## scl-2 SCP domain-containing protein in Caenorhabditis elegans [Q20603]

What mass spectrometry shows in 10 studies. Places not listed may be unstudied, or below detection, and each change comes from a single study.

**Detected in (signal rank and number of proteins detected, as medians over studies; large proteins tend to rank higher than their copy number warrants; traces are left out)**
- whole organism | rank 480 of 3200 (3 studies, 420 to 1700)
- young adult | rank 740 of 4900 (1 study)

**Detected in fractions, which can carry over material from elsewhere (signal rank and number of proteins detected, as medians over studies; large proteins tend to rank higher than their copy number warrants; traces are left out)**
- whole-animal lysate, soluble fraction | rank 970 of 4000 (1 study)

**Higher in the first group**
- single whole aged Caenorhabditis elegans worms | mobility class C vs mobility class A | quantified only in Class C (n=10)
- single whole aged Caenorhabditis elegans worms | mobility class C vs mobility class B | quantified only in Class C (n=10)
- whole L1 larvae of Caenorhabditis elegans (wild type N2) | UV-B (60 mJ/cm2, 6 h) vs mock treatment | 59-fold (n=5)
- whole L1 larvae of Caenorhabditis elegans lin-52(n771) mutants | UV-B (60 mJ/cm2, 6 h) vs mock treatment | 71-fold (n=5)
- whole Caenorhabditis elegans worms | ufd-3 mutant vs wild type | 2-fold (n=3)
- soluble fraction of lysate from non-synchronized hsp-17 deletion Caenorhabditis elegans heated at 37 °C | added Hsp17 vs no added chaperone | 1.6-fold (n=4)
- whole adult Caenorhabditis elegans worms fed E. coli HT115 | ncl-1 RNAi vs control RNAi at adult day 2 | 3.2-fold (n=5)
- whole adult Caenorhabditis elegans worms fed E. coli HT115 | adult day 12 vs adult day 2, both control RNAi | 4.3-fold (n=5)
- whole wild-type Caenorhabditis elegans worms grown on E. coli | metformin (100 mM) vs untreated, in wild-type worms | 1.8-fold (n=3)
- 1-day-old adult Caenorhabditis elegans sek-1 mutant worms | cisplatin (300 ug/ml, 6 h) vs untreated, in sek-1 mutants | 2-fold (n=4)